**Gnal (Guanine nucleotide-binding protein G(olf) subunit alpha) in Rattus norvegicus [P38406]**

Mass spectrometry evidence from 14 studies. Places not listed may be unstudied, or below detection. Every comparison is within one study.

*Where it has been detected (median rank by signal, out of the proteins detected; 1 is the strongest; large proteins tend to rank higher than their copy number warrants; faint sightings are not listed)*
• nucleus accumbens	#930 of 5900 (2 studies, 800 to 1100)
• spinal cord	#2100 of 6000 (2 studies, 1600 to 2600)
• brain	#1500 of 2800 (3 studies, 1200 to 2800)
• frontal cortex	#2700 of 6700 (1 study)
• lateral septum	#2300 of 3800 (1 study)
• right ventricle	#3200 of 5300 (1 study)
• left ventricle	#3300 of 5400 (1 study)
• hippocampus	#4000 of 7700 (2 studies, 3700 to 4300)
• right atrium	#3600 of 5700 (1 study)
• left atrium	#3600 of 5600 (1 study)
• neurointermediate lobe of pituitary	#5100 of 7800 (1 study)

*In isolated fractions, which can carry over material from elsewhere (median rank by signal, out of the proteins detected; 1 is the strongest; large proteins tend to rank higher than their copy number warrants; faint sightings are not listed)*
• striatum, membranes	#270 of 2400 (1 study)

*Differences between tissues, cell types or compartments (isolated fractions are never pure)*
• Rattus norvegicus | liver vs brain | quantified only in brain (n=8, technical repeats)